## Creatine kinase U-type, mitochondrial (Ckmt1), Mus musculus (entries 1 to 151 of 302)

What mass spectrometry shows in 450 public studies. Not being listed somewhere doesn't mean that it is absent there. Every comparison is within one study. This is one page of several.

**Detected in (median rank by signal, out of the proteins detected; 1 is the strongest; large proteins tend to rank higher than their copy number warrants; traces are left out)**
- distal colon: rank 7 of 6000 (1 study)
- quadriceps muscle: rank 9 of 3100 (1 study)
- intestinal epithelial cells: rank 18 of 7300 (1 study)
- colon epithelial cells: rank 20 of 5800 (4 studies, 8 to 34)
- colon enterocytes: rank 13 of 1500 (1 study)
- large intestine: rank 31 of 7300 (1 study)
- gastric epithelial cells: rank 25 of 4400 (1 study)
- cone photoreceptors: rank 14 of 1100 (1 study)
- proximal colon: rank 39 of 5900 (1 study)
- Purkinje cells: rank 32 of 2600 (1 study)
- intestine: rank 54 of 6000 (4 studies, 17 to 150)
- small intestine: rank 52 of 5200 (3 studies, 33 to 280)
- stomach: rank 73 of 7700 (3 studies, 26 to 100)
- colon epithelium (Mus musculus with Citrobacter rodentium): rank 69 of 6300 (1 study)
- midbrain: rank 64 of 5100 (1 study)
- olfactory bulb: rank 60 of 3200 (2 studies, 57 to 62)
- intestinal villus: rank 34 of 1000 (1 study)
- corpus callosum: rank 78 of 5100 (2 studies, 63 to 94)
- small intestine epithelium: rank 76 of 4200 (2 studies, 33 to 120)
- colon absorptive progenitor cells: rank 49 of 1600 (1 study)
- hypothalamus: rank 76 of 3900 (9 studies, middle half 59 to 100)
- striatum: rank 84 of 4600 (10 studies, middle half 64 to 110)
- hippocampal graft (Homo sapiens with Mus musculus): rank 110 of 7600 (1 study)
- jejunum: rank 88 of 4500 (4 studies, 20 to 140)
- forebrain excitatory neurons: rank 91 of 4700 (1 study)
- colon: rank 78 of 3300 (12 studies, middle half 52 to 120)
- colonic mucus: rank 53 of 1500 (1 study)
- hippocampus: rank 87 of 4100 (47 studies, middle half 72 to 150)
- colon secretory progenitor cells: rank 47 of 1100 (1 study)
- spinal cord: rank 82 of 3300 (6 studies, 46 to 120)
- cerebral cortex: rank 100 of 4500 (15 studies, middle half 76 to 140)
- brain: rank 100 of 4400 (46 studies, middle half 64 to 180)
- colon (Mus musculus with Citrobacter rodentium): rank 100 of 4700 (1 study)
- motor cortex: rank 77 of 2100 (1 study)
- colon crypt stem cells: rank 68 of 1600 (1 study)
- cortex: rank 89 of 2500 (5 studies, 73 to 430)
- cerebellum: rank 100 of 3400 (11 studies, middle half 80 to 260)
- nucleus accumbens: rank 74 of 1700 (4 studies, 35 to 85)
- prefrontal cortex: rank 140 of 5600 (4 studies, 84 to 210)
- colon tuft cells: rank 53 of 830 (1 study)
- intestinal organoids: rank 130 of 4600 (3 studies, 91 to 200)
- intestinal crypts: rank 120 of 3800 (2 studies, 18 to 210)
- ventral tegmental area: rank 110 of 3200 (1 study)
- hippocampal CA pyramidal cell layer: rank 120 of 3800 (1 study)
- dentate gyrus: rank 120 of 3800 (2 studies, 73 to 170)
- cecum: rank 130 of 4200 (1 study)
- dentate gyrus granule cell layer: rank 120 of 3700 (1 study)
- ventral mesencephalon: rank 79 of 1500 (1 study)
- brainstem: rank 120 of 3300 (1 study)
- circle of Willis: rank 140 of 4000 (1 study)
- frontal cortex: rank 110 of 2800 (2 studies, 80 to 150)
- medial forebrain bundle: rank 84 of 1500 (1 study)
- caudate putamen: rank 85 of 1500 (1 study)
- submandibular gland: rank 140 of 3900 (1 study)
- mixed forebrain culture: rank 130 of 3300 (1 study)
- medial prefrontal cortex: rank 120 of 2400 (1 study)
- paw skin: rank 220 of 6900 (2 studies, 210 to 240)
- thalamus: rank 190 of 5200 (2 studies, 71 to 320)
- retina: rank 170 of 3000 (16 studies, middle half 120 to 200)
- intestinal juice: rank 60 of 360 (1 study)
- neural retina: rank 270 of 6200 (2 studies, 180 to 360)
- feces (Mus musculus with microbial community): rank 48 of 170 (1 study)
- saliva: rank 230 of 2700 (1 study)
- ileum: rank 170 of 1600 (3 studies, 71 to 190)
- dorsal root ganglion: rank 400 of 7900 (3 studies, 220 to 410)
- feces: rank 110 of 560 (2 studies, 45 to 180)
- feces (microbial community with Mus musculus): rank 120 of 680 (3 studies, 13 to 130)
- rod photoreceptors: rank 160 of 1100 (1 study)
- hippocampal neurons: rank 450 of 7300 (2 studies)
- Paneth cells: rank 370 of 4600 (1 study)
- trachea: rank 200 of 1300 (1 study)
- cortico-hippocampal neurons: rank 350 of 3800 (1 study)
- Paneth cells (Mus musculus with Salmonella enterica): rank 380 of 4600 (1 study)
- cardiomyocytes: rank 430 of 5500 (3 studies, 48 to 3500)
- forebrain: rank 400 of 4700 (2 studies, 62 to 740)
- ileum (Mus musculus with Schistosoma mansoni): rank 190 of 1100 (1 study)
- sublingual gland: rank 380 of 3900 (1 study)
- cecal contents (microbial community with Mus musculus): rank 260 of 1800 (1 study)
- primary neurons: rank 450 of 5000 (2 studies, 320 to 590)
- thoracic aorta: rank 590 of 7900 (1 study)
- kidney tubules: rank 530 of 6100 (2 studies, 460 to 600)
- astrocytes: rank 570 of 6800 (2 studies, 450 to 680)
- hippocampal slice culture: rank 290 of 1800 (1 study)
- blastocyst: rank 470 of 4300 (4 studies, 220 to 1400)
- type II pneumocytes: rank 290 of 1600 (1 study)
- cultured hippocampal neurons: rank 500 of 4400 (1 study)
- intestinal dendritic cells: rank 200 of 580 (1 study)
- brain endothelial cells: rank 560 of 4300 (5 studies, 380 to 840)
- cornea: rank 280 of 1000 (2 studies, 180 to 370)
- kidney: rank 640 of 4800 (28 studies, middle half 420 to 760)
- skin: rank 480 of 2600 (4 studies, 300 to 710)
- alveolar type 2 cells: rank 580 of 3700 (1 study)
- microglia: rank 750 of 6100 (8 studies, middle half 430 to 990)
- tear fluid: rank 350 of 1300 (2 studies, 210 to 490)
- suprachiasmatic nucleus: rank 380 of 1500 (1 study)
- left ventricle: rank 740 of 5100 (2 studies, 78 to 1400)
- rectus femoris muscle: rank 580 of 2700 (1 study)
- kidney (Mus musculus with Mouse kidney parvovirus): rank 540 of 2100 (1 study)
- back skin: rank 730 of 3600 (1 study)
- glomerulus: rank 810 of 4200 (5 studies, 480 to 2100)
- kidney cortex: rank 530 of 1800 (1 study)
- intestinal crypt (Paneth cell-enriched): rank 400 of 1000 (1 study)
- sciatic nerve: rank 1000 of 6400 (5 studies, 390 to 1400)
- cochlea: rank 460 of 1300 (1 study)
- cerebral microvessels: rank 640 of 2300 (1 study)
- cornea (Mus musculus with Homo sapiens): rank 390 of 830 (1 study)
- cortical neurons: rank 960 of 4900 (7 studies, 360 to 2800)
- forepaw: rank 850 of 3500 (1 study)
- brain interstitial fluid: rank 360 of 510 (1 study)
- MIN6 cells: rank 1200 of 5600 (2 studies, 630 to 1900)
- glomeruli: rank 1700 of 9700 (1 study)
- sperm: rank 1100 of 4200 (3 studies, 780 to 1700)
- pancreatic islets: rank 1400 of 5900 (5 studies, 740 to 1800)
- lung tumor: rank 1300 of 4400 (1 study)
- intestinal smooth muscle: rank 610 of 960 (1 study)
- inhibitory forebrain neurons: rank 1300 of 3800 (1 study)
- cortical cultures (Mus musculus with Human alphaherpesvirus 1): rank 1400 of 4100 (1 study)
- cortical cultures: rank 1400 of 4200 (1 study)
- kidney glomerulus: rank 2100 of 8800 (1 study)
- morula: rank 1300 of 3300 (3 studies, 1000 to 3100)
- lung: rank 1700 of 5400 (18 studies, middle half 1300 to 2400)
- gonadal white adipocytes: rank 2000 of 7600 (1 study)
- abscess interface (Mus musculus with Staphylococcus aureus): rank 1100 of 2200 (1 study)
- urine: rank 1100 of 2000 (1 study)
- cortical GFP-negative cells: rank 1600 of 3900 (2 studies, 1400 to 1700)
- cerebrospinal fluid: rank 1100 of 1800 (3 studies, 180 to 1300)
- spinal cord macrophages: rank 2600 of 8400 (1 study)
- CGR8 cells: rank 2200 of 6000 (1 study)
- back skin dermis: rank 1200 of 1900 (1 study)
- thymus: rank 2600 of 7900 (2 studies, 1900 to 3300)
- kidney abscess (Mus musculus with Staphylococcus aureus): rank 1300 of 2100 (1 study)
- ear dermis: rank 1300 of 2000 (1 study)
- subcutaneous white adipose tissue: rank 2300 of 6100 (1 study)
- gonadal adipose tissue: rank 2400 of 6400 (1 study)
- embryonic stem cells: rank 2300 of 5700 (14 studies, middle half 1800 to 3300)
- cecal submucosal edema: rank 1400 of 2100 (1 study)
- tail tendon: rank 1600 of 2300 (1 study)
- pancreatic cancer organoids: rank 2400 of 5100 (1 study)
- embryonic cerebral cortex: rank 2700 of 6200 (2 studies, 2100 to 3200)
- right atrium: rank 2600 of 5500 (2 studies, 2200 to 3000)
- peripheral nerve: rank 2000 of 2900 (1 study)
- cultured microglia: rank 3100 of 7000 (1 study)
- pancreas: rank 3200 of 7400 (2 studies, 2700 to 3800)
- cortical neurons (Mus musculus with West Nile virus): rank 2600 of 4800 (1 study)
- lung neutrophils: rank 2400 of 3800 (1 study)
- soleus muscle: rank 2300 of 3600 (2 studies, 1400 to 3200)
- pluripotent stem cells: rank 3300 of 7000 (1 study)
- T-cell blasts: rank 2600 of 4100 (1 study)
- gastruloids: rank 2900 of 5000 (1 study)
- left atrium: rank 3300 of 5300 (2 studies, 3300 to 3400)
- neuroblastoma tumor: rank 4200 of 8200 (2 studies, 2800 to 5600)